## COP9 signalosome complex subunit 1 (CTHT_0024380) in Chaetomium thermophilum

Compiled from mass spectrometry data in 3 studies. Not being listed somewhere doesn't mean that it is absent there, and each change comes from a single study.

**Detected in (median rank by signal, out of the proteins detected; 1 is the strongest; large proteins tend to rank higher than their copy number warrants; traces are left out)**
* mycelium: #1100 of 3700 (1 study)
* cultured cells: #2100 of 5000 (1 study)

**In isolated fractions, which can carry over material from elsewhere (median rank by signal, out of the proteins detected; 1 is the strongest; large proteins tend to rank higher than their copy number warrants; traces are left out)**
* cultured cells, high-molecular-weight SEC fractions: #560 of 3000 (1 study)